PE 18:0_22:4

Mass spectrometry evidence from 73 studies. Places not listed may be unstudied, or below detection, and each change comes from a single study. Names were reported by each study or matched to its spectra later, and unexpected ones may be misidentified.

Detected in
- blood plasma (Homo sapiens); 7 studies
- liver (Mus musculus); 6 studies
- heart (Mus musculus); 4 studies
- blood plasma (Mus musculus); 3 studies
- A549 cells (Homo sapiens); 2 studies
- left ventricle (Homo sapiens); 2 studies
- MDA-MB-231 cells (Homo sapiens); 2 studies
- MIA PaCa-2 cells (Homo sapiens); 2 studies
- Hep3B cells (Homo sapiens); 2 studies
- brain (Mus musculus); 2 studies
- ear skin (Mus musculus); 2 studies
- bone marrow-derived macrophages (Mus musculus); 2 studies
- basal ganglia (Mus musculus); 2 studies
- cerebellum (Mus musculus); 2 studies
- cerebral cortex (Mus musculus); 2 studies
- hippocampus (Mus musculus); 2 studies
- hypothalamus (Mus musculus); 2 studies
- medulla (Mus musculus); 2 studies
- midbrain (Mus musculus); 2 studies
- olfactory bulb (Mus musculus); 2 studies
- pons (Mus musculus); 2 studies
- thalamus (Mus musculus); 2 studies
- right ventricle (Ovis aries); 2 studies
- 1771 cells (Canis lupus familiaris); 1 study
- 17CM98 cells (Canis lupus familiaris); 1 study
- Abram cells (Canis lupus familiaris); 1 study
- Angus cells (Canis lupus familiaris); 1 study
- Bliley cells (Canis lupus familiaris); 1 study
- C2 cells (Canis lupus familiaris); 1 study
- CML10C2 cells (Canis lupus familiaris); 1 study
- CML6M cells (Canis lupus familiaris); 1 study
- CMT12 cells (Canis lupus familiaris); 1 study
- CMT27 cells (Canis lupus familiaris); 1 study
- CTAC cells (Canis lupus familiaris); 1 study
- Cindy-HSA cells (Canis lupus familiaris); 1 study
- D17 cells (Canis lupus familiaris); 1 study
- DH82 cells (Canis lupus familiaris); 1 study
- Den-HSA cells (Canis lupus familiaris); 1 study
- Gracie cells (Canis lupus familiaris); 1 study
- HMPOS cells (Canis lupus familiaris); 1 study
- Jones cells (Canis lupus familiaris); 1 study
- McKinley cells (Canis lupus familiaris); 1 study
- Moresco cells (Canis lupus familiaris); 1 study
- Nike cells (Canis lupus familiaris); 1 study
- OS24 cells (Canis lupus familiaris); 1 study
- OSA8 cells (Canis lupus familiaris); 1 study
- PARKS cells (Canis lupus familiaris); 1 study
- SB cells (Canis lupus familiaris); 1 study
- STSA-1 cells (Canis lupus familiaris); 1 study
- Tyler1 cells (Canis lupus familiaris); 1 study
- Tyler2 cells (Canis lupus familiaris); 1 study
- Yamane cells (Canis lupus familiaris); 1 study
- skeletal muscle (Danio rerio); 1 study
- whole body (Haemonchus contortus); 1 study
- HEK293 cells (Homo sapiens); 1 study
- K562 cells (Homo sapiens); 1 study
- iPSC-derived cardiomyocytes (Homo sapiens); 1 study
- tongue (Homo sapiens); 1 study
- subcutaneous adipose tissue (Homo sapiens); 1 study
- visceral adipose tissue (Homo sapiens); 1 study
- A375 cells (Homo sapiens); 1 study
- A549 cells (Homo sapiens with Rickettsia parkeri); 1 study
- aortic valve (Homo sapiens); 1 study
- U2OS cells (Homo sapiens); 1 study
- MCF-7 cells (Homo sapiens); 1 study
- T-47D cells (Homo sapiens); 1 study
- subcutaneous adipocytes (Homo sapiens); 1 study
- PANC-1 cells (Homo sapiens); 1 study
- blood (Homo sapiens); 1 study
- RCC4 cells (Homo sapiens); 1 study
- dorsolateral prefrontal cortex (Homo sapiens); 1 study
- HT-1080 cells (Homo sapiens); 1 study
- glioblastoma stem cells (Homo sapiens); 1 study
- brain (Mesocricetus auratus); 1 study
- adrenal gland (Mus musculus); 1 study
- brown adipose tissue (Mus musculus); 1 study
- eye (Mus musculus); 1 study
- kidney (Mus musculus); 1 study
- skeletal muscle (Mus musculus); 1 study
- small intestine (Mus musculus); 1 study
- testis (Mus musculus); 1 study
- retina (Mus musculus); 1 study
- embryonic fibroblasts (Mus musculus); 1 study
- lung airways (Mus musculus); 1 study
- lung (Mus musculus); 1 study
- lung (Mus musculus with Mycobacterium tuberculosis); 1 study
- adipose tissue (Mus musculus); 1 study
- inguinal adipose tissue (Mus musculus); 1 study
- perigonadal adipose tissue (Mus musculus); 1 study
- KPC cells (Mus musculus); 1 study
- tumor allograft (Mus musculus); 1 study
- bone marrow myeloid cells (Mus musculus); 1 study
- heart ventricle (Mus musculus); 1 study
- liver tumor (Mus musculus); 1 study
- CD8+ T cells (Mus musculus); 1 study
- spleen (Myotis lucifugus); 1 study
- spleen (Myotis lucifugus with Pseudogymnoascus destructans); 1 study
- white adipose tissue (Myotis lucifugus); 1 study
- blood serum (Rattus norvegicus); 1 study
- hippocampus (Rattus norvegicus); 1 study
- gastrocnemius muscle (Rattus norvegicus); 1 study
- heart (Rattus norvegicus); 1 study
- kidney (Rattus norvegicus); 1 study
- lung (Rattus norvegicus); 1 study
- liver (Rattus norvegicus); 1 study
- brown adipose tissue (Rattus norvegicus); 1 study
- white adipose tissue (Rattus norvegicus); 1 study
- optic chiasm (Xenopus laevis); 1 study
- optic tectum (Xenopus laevis); 1 study

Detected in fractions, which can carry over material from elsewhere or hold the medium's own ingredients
- skeletal muscle, mitochondria (Homo sapiens); 1 study
- endothelial cells, extracellular vesicles (Mus musculus); 1 study
- heart, mitochondria (Mus musculus); 1 study
- skeletal muscle, mitochondria (Mus musculus); 1 study
- kidney cortex, mitochondria (Rattus norvegicus); 1 study

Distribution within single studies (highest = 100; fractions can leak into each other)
- Mus musculus: hypothalamus 100, basal ganglia 89, thalamus 79, cerebral cortex 77, down to cerebellum 40

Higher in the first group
- atria of approximately 20-week-old female FVB/N mice; dnPI3K transgene (homozygous) vs non-transgenic, females: 1.6x (n=10)
- bone marrow-derived macrophages from male C57BL/6J mice; acetylated LDL preload vs untreated: 2.3x (n=4)
- bone marrow-derived macrophages from male C57BL/6J mice; TLR3 ligand (48 h) vs untreated: 2.8x (n=4)
- bone marrow-derived macrophages from male C57BL/6J mice; TLR4 ligand (48 h) vs untreated: 2.5x (n=4)
- bone marrow-derived macrophages from male C57BL/6J mice; TLR7 ligand (48 h) vs untreated: 1.5x (n=4); this study has 2 more such comparisons
- bone marrow-derived macrophages differentiated in culture from C57BL/6J mice; TLR3 ligand (24 h) vs untreated: 1.9x (n=4)
- bone marrow-derived macrophages differentiated in culture from C57BL/6J mice; TLR4 ligand (24 h) vs untreated: 2.1x (n=4)
- bone marrow-derived macrophages differentiated in culture from C57BL/6J mice; TLR7 ligand (24 h) vs untreated: 1.8x (n=4)
- bone marrow-derived macrophages differentiated in culture from C57BL/6J mice; TLR9 ligand (24 h) vs untreated: 1.6x (n=4); this study has 5 more such comparisons
- bone marrow-derived macrophages from C57BL/6J mice; TLR2 ligand (48 h) vs untreated, wild type: 1.7x (n=4)
- bone marrow-derived macrophages from C57BL/6J mice; TLR3 ligand (48 h) vs untreated, wild type: 2.4x (n=3)
- bone marrow-derived macrophages from C57BL/6J mice; TLR4 ligand (48 h) vs untreated, wild type: 2.7x (n=4)
- bone marrow-derived macrophages from C57BL/6J mice; TLR2 ligand (48 h) vs untreated, TRIF knockout: 1.7x (n=4); this study has 2 more such comparisons
- bone marrow-derived macrophages from C57BL/6J mice; TLR2 ligand (48 h) vs untreated: 1.5x (n=4)
- bone marrow-derived macrophages from C57BL/6J mice; TLR3 ligand (48 h) vs untreated: 2.6x (n=4)
- bone marrow-derived macrophages from C57BL/6J mice; TLR4 ligand (48 h) vs untreated: 2.6x (n=4)
- bone marrow-derived macrophages from C57BL/6J mice; TLR7 ligand (48 h) vs untreated: 1.9x (n=4); this study has 2 more such comparisons
- bone marrow-derived macrophages from C57BL/6J mice, wild-type; interferon-beta vs untreated: 2x (n=4)
- bone marrow-derived macrophages from C57BL/6J mice, wild-type; interferon-gamma vs untreated: 1.9x (n=4)
- bone marrow-derived macrophages from C57BL/6J mice, wild-type; TLR3 ligand vs untreated: 3x (n=4)
- bone marrow-derived macrophages from C57BL/6J mice, wild-type; TLR4 ligand vs untreated: 2.6x (n=4); this study has 3 more such comparisons
- bone marrow-derived macrophages from mice; LPS plus IFNγ vs untreated: 1.6x (n=4)
- activated OT-I CD8+ T cells from mice expanded in culture; phosphoethanolamine (1 day) vs control medium: 3x (n=5)
- activated OT-I CD8+ T cells from mice expanded in culture; phosphoethanolamine (3 days) vs control medium: 3x (n=5)
- activated OT-I CD8+ T cells from mice expanded in culture; phosphoethanolamine (5 days) vs control medium: 2.2x (n=5)
- ear skin of mice at 8 weeks of age; Spade vs wild type at 8 weeks: 1.5x (n=4)
- ear skin of mice at 10 weeks of age; Spade vs wild type at 10 weeks: 1.8x (n=3)
- human HCT 116 colon carcinoma cells; outer layer of 3D spheroid vs 2D monolayer: 1.5x (n=4)
- hearts of mice; R92W-TnT mutant vs control: 1.6x (n=8)
- ventricles of 26-week-old female mice; dilated cardiomyopathy vs non-transgenic, both on standard chow: 2.3x (n=8)
- ventricles of 26-week-old male mice; dilated cardiomyopathy vs non-transgenic, both on standard chow: 2.7x (n=7)
- lung of adult female BALB/c mice; 12 weeks after Mycobacterium tuberculosis infection vs uninfected: 1.8x (n=5)

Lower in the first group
- blood plasma of 26-week-old female mice; alkylglycerol diet vs standard chow, in non-transgenic mice: 1.6x (n=11)
- blood plasma of 26-week-old male mice; alkylglycerol diet vs standard chow, in dilated cardiomyopathy: 1.7x (n=8)
- brain of 8-10 week old male C57BL/6J mice; Fads2 knockout vs wild type: 2.4x (n=3)
- brown adipose tissue of 8-10 week old male C57BL/6J mice; Fads2 knockout vs wild type: 2.6x (n=3)
- ear skin of 8-10 week old male C57BL/6J mice; Fads2 knockout vs wild type: 2.5x (n=3)
- eye of 8-10 week old male C57BL/6J mice; Fads2 knockout vs wild type: 2.7x (n=3)
- kidney of 8-10 week old male C57BL/6J mice; Fads2 knockout vs wild type: 3x (n=3)
- human MDA-MB-231 breast cancer cells; Zeb1 stable knockdown vs shCtrl control: 2.9x (n=9)
- skeletal muscle of 8-10 week old male C57BL/6J mice; Fads2 knockout vs wild type: 1.7x (n=3)
- small intestine of 8-10 week old male C57BL/6J mice; Fads2 knockout vs wild type: 3.7x (n=3)
- testis of 8-10 week old male C57BL/6J mice; Fads2 knockout vs wild type: 3.5x (n=3)

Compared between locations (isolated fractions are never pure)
- Mus musculus; cerebellum vs cerebral cortex, both 16 weeks old: 2.9x lower (n=16)
- brain regions of 92-week-old wild-type C57BL/6N mice; cerebellum vs cerebral cortex: 2.4x lower (n=16)